Title: Bacillus subtilis obg (GTPase Obg) [P20964]

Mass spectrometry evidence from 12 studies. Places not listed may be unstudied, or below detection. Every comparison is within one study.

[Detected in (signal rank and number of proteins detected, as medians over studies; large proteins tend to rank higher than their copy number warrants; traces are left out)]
spores; rank 180 of 1500 (2 studies, 150 to 220)
spores and germinating cells; rank 220 of 1500 (1 study)
pellicle biofilm; rank 380 of 2500 (1 study)
cultured cells; rank 330 of 1700 (8 studies, middle half 290 to 380)

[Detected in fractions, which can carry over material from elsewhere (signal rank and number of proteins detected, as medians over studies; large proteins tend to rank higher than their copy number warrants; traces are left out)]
cultured cells, soluble fraction; rank 240 of 1700 (1 study)

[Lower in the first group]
60 min at 54 °C vs before heat shock, wild type — Bacillus subtilis cultures grown in LB medium at 37 °C — 2.4-fold (n=3)
15 min at 54 °C vs before heat shock, ymcA deletion — Bacillus subtilis cultures grown in LB medium at 37 °C — 2-fold (n=3)
30 min at 54 °C vs before heat shock, ymcA deletion — Bacillus subtilis cultures grown in LB medium at 37 °C — 2.5-fold (n=3)
60 min at 54 °C vs before heat shock, ymcA deletion — Bacillus subtilis cultures grown in LB medium at 37 °C — 3.1-fold (n=3)